Title: PYCR2 Pyrroline-5-carboxylate reductase, Sus scrofa

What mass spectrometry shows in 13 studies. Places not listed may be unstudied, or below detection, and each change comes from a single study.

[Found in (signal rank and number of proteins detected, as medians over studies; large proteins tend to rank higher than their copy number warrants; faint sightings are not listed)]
  pancreatic ductal organoids | no. 1000 of 8300 (1 study)
  anterior pituitary cells | no. 1000 of 6400 (1 study)
  pancreas | no. 1300 of 6500 (2 studies, 720 to 1900)
  granulosa cells | no. 1200 of 3700 (2 studies, 800 to 1500)
  IPEC-J2 cells (Sus scrofa with Salmonella enterica) | no. 1100 of 2100 (1 study)
  IPEC-J2 cells | no. 1200 of 2000 (1 study)
  pituitary gland | no. 2300 of 6400 (1 study)
  caudate nucleus | no. 2000 of 5100 (1 study)
  cerebral cortex | no. 2100 of 4600 (1 study)
  peripheral blood mononuclear cells | no. 1900 of 2800 (1 study)
  ileum | no. 2100 of 3300 (1 study)
  lung | no. 3000 of 6100 (1 study)

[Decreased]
  backfat of Ningxiang barrow pigs; 240 days vs 60 days of age: 1.4× (n=3)